## Xenotropic and polytropic retrovirus receptor 1 homolog (CELE_Y39A1A.22), Caenorhabditis elegans [Q9XX10]

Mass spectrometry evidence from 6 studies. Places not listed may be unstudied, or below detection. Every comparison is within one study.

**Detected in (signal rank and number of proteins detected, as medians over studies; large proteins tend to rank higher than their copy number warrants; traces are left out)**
young adult [#2700 of 5200 (2 studies, 2200 to 3300)]
whole animal [#3000 of 5500 (2 studies, 2600 to 3400)]

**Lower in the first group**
whole L1 larvae of Caenorhabditis elegans (wild type N2); UV-B (60 mJ/cm2, 6 h) vs mock treatment: 1.8-fold (n=5)
whole L1 larvae of Caenorhabditis elegans lin-52(n771) mutants; UV-B (60 mJ/cm2, 6 h) vs mock treatment: 1.6-fold (n=5)

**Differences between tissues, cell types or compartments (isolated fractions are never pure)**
Caenorhabditis elegans; gonad vs intestine, tissue pooled from five worms: quantified only in intestine, 5 worms (n=4)